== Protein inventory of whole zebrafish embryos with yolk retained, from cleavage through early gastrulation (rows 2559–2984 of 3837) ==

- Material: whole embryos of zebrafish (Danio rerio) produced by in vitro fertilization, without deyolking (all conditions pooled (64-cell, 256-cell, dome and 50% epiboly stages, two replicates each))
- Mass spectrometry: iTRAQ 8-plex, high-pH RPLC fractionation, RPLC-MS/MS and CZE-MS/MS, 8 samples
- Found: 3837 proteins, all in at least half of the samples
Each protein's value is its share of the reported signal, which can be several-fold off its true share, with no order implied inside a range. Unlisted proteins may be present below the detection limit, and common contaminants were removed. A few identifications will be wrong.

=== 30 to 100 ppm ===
Gene or accession	Protein name
A0A0G2KGZ7	
A0A0G2KHN8	
A0A0G2KK51	
A0A0G2KNY9	
A0A0G2KZI8	
A0A0R4IBT7	
A0A0R4IDU8	
A0A0R4IER2	
A0A0R4IGQ7	
A0A0R4IGX3	
A0A0R4ILN2	
A0A0R4ISH4	
A0A0R4ITZ7	
A0A0R4IVN8	
A0A0R4IW43	
A0A2R8Q1G2	
A0A2R8Q4P5	
A0A2R8QA26	
A0A2R8QF77	
A0A2R8QML1	
A0A2R8QMM3	
A0A2R8QMM9	
A0A2R8QMZ6	
A0A2R8RHT0	
A0A2R8S001	
A2BEN1	
A5WVN5	
A8KC40	
abhd17b	Abhydrolase domain-containing 17B, depalmitoylase
abhd17c	Alpha/beta hydrolase domain-containing protein 17C
acot20	Acyl-CoA thioesterase 20
acp5a	Tartrate-resistant acid phosphatase type 5
adisspb	Adipose-secreted signaling protein
agk	Acylglycerol kinase, mitochondrial
aifm2	Ferroptosis suppressor protein 1
ankzf1	tRNA endonuclease ANKZF1
anp32e	Acidic leucine-rich nuclear phosphoprotein 32 family member E
ap1s2	AP complex subunit sigma
ap2s1	AP complex subunit sigma
apoa4b.2	Apolipoprotein A-IV b, tandem duplicate 2
arf2b	ADP-ribosylation factor
arfip1	ADP-ribosylation factor-interacting protein 1 (arfaptin 1)
arih2	RBR-type E3 ubiquitin transferase
arl8ba	ADP-ribosylation factor-like protein 8B-A
arpin	Arpin
atf7ip	Activating transcription factor 7-interacting protein 1
atp23	Mitochondrial inner membrane protease ATP23 homolog
atp2a3	Calcium-transporting ATPase
atp6ap1b	ATPase H+-transporting accessory protein 1b
atp6v1h	V-type proton ATPase subunit H
B0S6F6	
B0V0Y6	
B0V3S8	
b4galnt2.2	Beta-1,4 N-acetylgalactosaminyltransferase 2
B8JI27	
B8JLK9	
bcat2	Branched-chain-amino-acid aminotransferase
bcl2l13	BCL2-like 13
bcl9	B-cell CLL/lymphoma 9 protein isoform X1
bud31	Protein BUD31 homolog
cab39l	Calcium-binding protein 39-like
calua	Calumenin-A
camsap1b	Calmodulin-regulated spectrin-associated protein 1-B
caprin1a	Cell cycle-associated protein 1a
casc3	Protein CASC3
cep85	Centrosomal protein 85
CH73-131E21.2	LUC7 domain-containing protein
chchd10	Coiled-coil-helix-coiled-coil-helix domain-containing 10
chd4a	Chromodomain-helicase-DNA-binding protein 4a
chordc1	Cysteine and histidine-rich domain-containing protein 1
chtf18	Chromosome transmission fidelity protein 18 homolog
clasp2	CLIP-associating protein 2
clcn6	Chloride channel protein
crata	Carnitine O-acetyltransferase
crip2	Cysteine-rich protein 2
cry4	Cryptochrome circadian regulator 4
ctr9	RNA polymerase-associated protein CTR9 homolog
ctsd	Cathepsin D
cybrd1	Plasma membrane ascorbate-dependent reductase CYBRD1
dbr1	Lariat debranching enzyme
dctn3	Dynactin 3 (P22)
ddx20	Probable ATP-dependent RNA helicase DDX20
dis3l	DIS3-like exonuclease 1
dkc1	H/ACA ribonucleoprotein complex subunit DKC1
dnaaf10	Dynein axonemal assembly factor 10
dph6	Diphthine--ammonia ligase
dpp9	Dipeptidyl peptidase 9
dtd2	D-aminoacyl-tRNA deacylase 2
E7F427	
E7F784	
E7F8A0	
E7FGD8	
E9QDE9	
E9QGP1	
E9QIR0	
E9QIW2	
ebna1bp2	EBNA1 binding protein 2-like
eed	Polycomb protein eed
efhd1	EF-hand domain family, member D1
efl1	Elongation factor-like 1
elp1	Elongator complex protein 1
emc8	Cox4 neighbor
enoph1	Enolase-phosphatase E1
exoc4	Exocyst complex component Sec8
exoc5	Exocyst complex component 5
f11r.1	Junctional adhesion molecule A
F1Q4M2	
F1Q598	
F1Q632	
F1Q6U0	
F1Q755	
F1Q9R8	
F1QDF2	
F1QE13	
F1QFV2	
F1QHZ1	
F1QJZ5	
F1QM97	
F1QMM7	
F1QTT3	
F1QWP7	
F1QXR5	
F1QYH2	
F1QYY1	
F1R027	
F1R122	
F1R222	
F1R7L3	
F1RAZ0	
F1RBH5	
F1RBK6	
F6NHS1	
F8W4S6	
F8W4Y5	
fa19b12	Uncharacterized protein LOC560551
fanci	FA complementation group I
fbp1b	Fructose-1,6-bisphosphatase 1
fbxo44.1	F-box only protein 44
fermt2	Fermitin family homolog 2
fgd4b	FYVE, RhoGEF and PH domain-containing 4b
fkbp2	peptidylprolyl isomerase
fmo5	Flavin-containing monooxygenase
fnbp1l	Formin-binding protein 1-like
fntb	Protein farnesyltransferase subunit beta
gabarapb	GABA(A) receptor-associated protein b
gnpat	Dihydroxyacetone phosphate acyltransferase
gpatch1	G patch domain-containing 1
grna.2	Granulin 2
gstz1	Maleylacetoacetate isomerase
H0WF23	
hdgfl2	Hepatoma-derived growth factor-related protein 2
hgh1	Protein HGH1 homolog
hnrnpa0a	Heterogeneous nuclear ribonucleoprotein A0a
hnrnpabb	Heterogeneous nuclear ribonucleoprotein A/B
hnrnpd	Heterogeneous nuclear ribonucleoprotein D
hsbp1b	Heat shock factor-binding protein 1
hypk	Huntingtin-interacting protein K
im:6912630	Suppressor of IKBKE 1
ints4	Integrator complex subunit 4
jmjd6	Bifunctional arginine demethylase and lysyl-hydroxylase JMJD6
katnb1	Katanin p80 WD40 repeat-containing subunit B1
kif23	Kinesin-like protein
klc1a	Kinesin light chain
krt8	Keratin, type II cytoskeletal 8
kyat3	Kynurenine--oxoglutarate transaminase 3
lactb2	Endoribonuclease LACTB2
lamp1b	Lysosomal-associated membrane protein 1b
larp7	La-related protein 7
las1l	LAS1-like ribosome biogenesis factor
letmd1	LETM1 domain-containing 1
liph	Lipase member H
LOC101885512	Apoptosis facilitator Bcl-2-like protein 14
LOC103909737	LYR motif-containing protein 4
map4k3a	Mitogen-activated protein kinase kinase kinase kinase
med18	Mediator of RNA polymerase II transcription subunit 18
mgst3b	Glutathione S-transferase 3, mitochondrial
mier1a	Mesoderm induction early response 1a, transcriptional regulator
mkrn4	RING-type E3 ubiquitin transferase
mon1a	Vacuolar fusion protein MON1 homolog
mrpl41	Large ribosomal subunit protein mL41
mrps34	28S ribosomal protein S34, mitochondrial
msraa	Mitochondrial peptide methionine sulfoxide reductase
mtmr12	Myotubularin-related protein 12
mtx1a	Metaxin
myo1b	Unconventional myosin-Ib
naf1	H/ACA ribonucleoprotein complex non-core subunit NAF1
ncbp3	Nuclear cap-binding protein subunit 3
ndufa12	NADH dehydrogenase [ubiquinone] 1 alpha subcomplex subunit 12
nelfe	Negative elongation factor E
nmd3	60S ribosomal export protein NMD3
nubp1	Cytosolic Fe-S cluster assembly factor nubp1
nubp2	Cytosolic Fe-S cluster assembly factor nubp2
nudt1	Oxidized purine nucleoside triphosphate hydrolase
oip5	Opa-interacting protein 5
optn	Optineurin
orc5	Origin recognition complex subunit 5
osgep	tRNA N6-adenosine threonylcarbamoyltransferase
ovca2	Esterase OVCA2
oxsm	3-oxoacyl-[acyl-carrier-protein] synthase
pacsin2	Protein kinase C and casein kinase substrate in neurons 2
pank1a	pantothenate kinase
pdlim7	PDZ and LIM domain protein 7
pds5a	Sister chromatid cohesion protein PDS5 homolog A
pi4k2b	Phosphatidylinositol 4-kinase type 2-beta
pik3r4	non-specific serine/threonine protein kinase
pitpnb	Phosphatidylinositol transfer protein beta isoform
pnkp	Bifunctional polynucleotide phosphatase/kinase
polr2i	DNA-directed RNA polymerase subunit
pou5f1	POU domain, class 5, transcription factor 1
ppm1aa	Protein phosphatase 1A
preb	Prolactin regulatory element-binding
prkar1aa	cAMP-dependent protein kinase type I-alpha regulatory subunit
prkci	Protein kinase C iota type
prtfdc1b	Hypoxanthine phosphoribosyltransferase
ptgfrna	Prostaglandin F2 receptor inhibitor
Q5RG54	
Q5TYP3	
Q6DRI5	
qrsl1	Glutamyl-tRNA(Gln) amidotransferase subunit A, mitochondrial
rabgap1	Rab GTPase-activating protein 1
rad51	DNA repair protein RAD51 homolog
rapgef1b	CRK SH3-binding GNRP
rnf214	RING finger protein 214
rngtt	mRNA-capping enzyme
rock1	Rho-associated protein kinase
rpl38	Large ribosomal subunit protein eL38
rsf1b.1	Remodeling and spacing factor 1 isoform X2
rtn3	Reticulon
scyl1	N-terminal kinase-like protein
sepsecs	O-phosphoseryl-tRNA(Sec) selenium transferase
serpinb1	Leukocyte elastase inhibitor
sf3a2	Splicing factor 3A subunit 2
sh3bgrl3	SH3 domain-binding glutamic acid-rich-like protein 3
sh3pxd2b	SH3 and PX domains 2B
si:ch1073-335m2.2	Msx2-interacting protein
si:ch211-133n4.9	Endonuclease domain-containing 1 protein
si:ch211-167j6.3	Ribonuclease Y
si:ch73-269m14.2	Keratinocyte-associated transmembrane protein 2
si:dkey-19e4.5	peptidyl-tRNA hydrolase
si:dkey-222f8.3	Uridylate-specific endoribonuclease
si:dkey-29f10.1	Protein C10
ska1	SKA complex subunit 1
skap2	Src kinase-associated phosphoprotein 2
smad2	Mothers against decapentaplegic homolog 2
smx5	U6 snRNA-associated Sm-like protein LSm2
sncb	Beta-synuclein
snw1	SNW domain-containing protein 1
spg7	Mitochondrial inner membrane m-AAA protease component paraplegin
srp14	Signal recognition particle 14 kDa protein
st3gal8	CMP-N-acetylneuraminate-beta-galactosamide-alpha-2,3-sialyltransferase 2
stambpa	STAM-binding protein-like A
sub1a	Activated RNA polymerase II transcriptional coactivator p15
supt4h1	Transcription elongation factor SPT4
surf4l	Surfeit locus protein 4
tango6	Transport and Golgi organization protein 6 homolog isoform X1
taok3a	Serine/threonine-protein kinase TAO3
tapbp.1	Novel protein similar to tapasin (Tpsn)
tcea1	Transcription elongation factor
tdrd6	Tudor domain-containing 6
tecrb	Very-long-chain enoyl-CoA reductase
tfip11	Tuftelin-interacting protein 11
them6	Protein THEM6
thfp5	CD59 glycoprotein-like
thoc5	THO complex subunit 5 homolog
thumpd3	THUMP domain-containing 3
tle3b	Transducin-like enhancer protein 3-B
tmf1	TATA element modulatory factor
tom1l2b	TOM1-like protein 2 isoform X2
top1a	DNA topoisomerase I
tpd52l2a	Tpd52 like 2a isoform 1
tpm4b	Tropomyosin 4b
tpst1l	Protein-tyrosine sulfotransferase
trappc8	Trafficking protein particle complex subunit 8
trpt1	tRNA 2'-phosphotransferase 1
tspan13a	Tetraspanin-13a
tspan36	Tetraspanin-36
tsr1	Pre-rRNA-processing protein TSR1 homolog
ttc33	Tetratricopeptide repeat protein 33
tuba7l	Tubulin alpha chain
ube2z	Ubiquitin-conjugating enzyme E2 Z
uqcr10	Complex III subunit 9
usp24	Ubiquitin carboxyl-terminal hydrolase 24
vcpkmt	Protein N-lysine methyltransferase METTL21D isoform X1
vezt	Vezatin
vrk1	Serine/threonine-protein kinase VRK1
washc1	WASH complex subunit 1
wipf1a	WAS/WASL-interacting protein family member 1a
wtap	Pre-mRNA-splicing regulator WTAP
zfyve16	Zinc finger FYVE domain-containing protein
zgc:112185	UPF0488 protein C8orf33 homolog
zgc:171977	Uncharacterized protein LOC100124621 precursor
zgc:172253	Uncharacterized protein isoform X1
zgc:174972	Uncharacterized protein LOC794481
znf706	Zinc finger protein 706

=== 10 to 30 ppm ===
Gene or accession	Description
A0A0R4IKB1	
A0A0R4ITC8	
A0A0R4IU05	
A0A0R4IV62	
A0A0R4IW96	
A0A286YAT4	
A0A2R8Q3J7	
A0A2R8Q9P4	
A0A2R8QH62	
A0A2R8QH90	
A0A2R8QJM9	
A2CES1	
A5WWD2	
A8E5I3	
A8Y5S5	
aarsd1	Alanyl-tRNA editing protein Aarsd1
ago4	Protein argonaute-4
alkbh8	tRNA (carboxymethyluridine(34)-5-O)-methyltransferase
ash2l	Set1/Ash2 histone methyltransferase complex subunit ASH2
aup1	Lipid droplet-regulating VLDL assembly factor AUP1
B0UYS4	
bcl7ba	B-cell CLL/lymphoma 7 protein family member B-A
buc2l	Bucky ball 2-like
cdc45	CDC45 cell division cycle 45 homolog (S. cerevisiae)
cep55	Centrosomal protein of 55 kDa
chchd7	Coiled-coil-helix-coiled-coil-helix domain-containing protein 7
chmp6	Charged multivesicular body protein 6
ciao2b	Cytosolic iron-sulfur assembly component 2B
cnot10	CCR4-NOT transcription complex subunit 10
cnot3a	CCR4-NOT transcription complex subunit 3
cnot7	CCR4-NOT transcription complex subunit 7
cpdp	Deoxyribodipyrimidine photo-lyase
cwf19l1	CWF19-like protein 1
dnajc19	Mitochondrial import inner membrane translocase subunit TIM14
dnajc21	DnaJ homolog subfamily C member 21
dtx3la	E3 ubiquitin-protein ligase
dus2	Dihydrouridine synthase 2
E7EYR8	
E7FAQ0	
E9QE89	
ehmt1a	Euchromatic histone-lysine N-methyltransferase 1a
exoc1	Exocyst complex component 1
exosc6	Exosome complex component MTR3
ezh2	Histone-lysine N-methyltransferase EZH2
F1QNA5	
F1QPE4	
F1QSK1	
F1QW91	
F1R3W7	
F1R4R4	
F1RBF5	
F1RDZ1	
F1RE07	
fam20b	Glycosaminoglycan xylosylkinase
fgb	Fibrinogen beta chain
gapdh-2	Glyceraldehyde-3-phosphate dehydrogenase 2
gnl3	Guanine nucleotide-binding protein-like 3
grsf1	G-rich RNA sequence-binding factor 1
gsk3ab	[tau protein] kinase
h2az2a	Histone H2A.V
hmbsa	Porphobilinogen deaminase
iah1	Isoamyl acetate-hydrolyzing esterase 1 homolog
ilvbl	2-hydroxyacyl-CoA lyase 2
l3mbtl1b	L3MBTL histone methyl-lysine-binding protein 1b
LOC101882355	Transmembrane protein 43-like
lpcat1	Lysophosphatidylcholine acyltransferase 1
magoh	Protein mago nashi homolog
man2c1	Alpha-mannosidase 2C1
mboat2b	Lysophospholipid acyltransferase 2b
mcm3ap	Germinal-center associated nuclear protein
mgat4c	Alpha-1,3-mannosyl-glycoprotein 4-beta-N-acetylglucosaminyltransferase C
mhc1zka	MHC class I antigen ZKA transcript variant 1
mindy3	Ubiquitin carboxyl-terminal hydrolase MINDY-3
minpp1a	Multiple inositol polyphosphate phosphatase 1
mocs3	Adenylyltransferase and sulfurtransferase MOCS3
mrpl19	Large ribosomal subunit protein bL19m
mrpl45	Large ribosomal subunit protein mL45
mta1	Metastasis-associated 1
ncbp2	Nuclear cap-binding protein subunit 2
ncoa5	Nuclear receptor coactivator 5
ndufs4	NADH dehydrogenase [ubiquinone] iron-sulfur protein 4, mitochondrial
nqo1	NAD(P)H dehydrogenase [quinone] 1
pds5b	PDS5 cohesin-associated factor B
pnn	Pinin
poglut1	Protein O-glucosyltransferase 1
poldip2	Polymerase delta-interacting protein 2
polr1d	DNA-directed RNA polymerases I and III subunit RPAC2
polr2g	DNA-directed RNA polymerase II subunit RPB7
ppt1	Palmitoyl-protein thioesterase 1
prpf38b	Pre-mRNA-splicing factor 38B
psmg4	Proteasome (prosome, macropain) assembly chaperone 4
puf60a	Poly(U)-binding-splicing factor PUF60a isoform X3
Q1LXF0	
Q5RGB3	
rasa1b	Ras GTPase-activating protein 1
rnf141	RING finger protein 141
rp2	Protein XRP2
rps6ka3b	non-specific serine/threonine protein kinase
septin15	Septin
shisa10.4	Protein shisa-5
si:ch211-195h23.5	Guanylate-binding protein 3
si:ch211-214j24.10	Si:ch211-214j24.10
si:ch211-71m22.1	Phospholipid scramblase
snrnp40	U5 small nuclear ribonucleoprotein 40 kDa protein
snupn	Snurportin-1
snx7	Sorting nexin-7
snx9b	Sorting nexin
spryd7b	SPRY domain-containing protein 7
sun1a	SUN domain-containing protein 1 isoform X3
svila	Supervillin a
sypl2a	Synaptophysin-like 2a
tatdn1	Deoxyribonuclease TATDN1
tbcc	Tubulin-specific chaperone C
tex2	Testis-expressed 2
thoc6	THO complex subunit 6 homolog
tm9sf5	Transmembrane 9 superfamily member
trmt10a	tRNA methyltransferase 10 homolog A
ttc21b	Tetratricopeptide repeat domain 21B
U3JAZ6	
uevld	Ubiquitin-conjugating enzyme E2 variant 3
ufsp2	Ufm1-specific protease 2
unc119b	Protein unc-119 homolog B
vps16	Vacuolar protein sorting-associated protein 16 homolog
vti1a	Vesicle transport through interaction with t-SNAREs 1A
wu:fc93h12	Wu:fc93h12
X1WBH7	
xrn2	5'-3' exoribonuclease
zfyve21	Zinc finger FYVE domain-containing protein 21
zgc:110130	Mitochondrial fission factor homolog A
zgc:162698	Zgc:162698
zmym2	Zinc finger MYM-type protein 2 isoform X1
zyx	Zyxin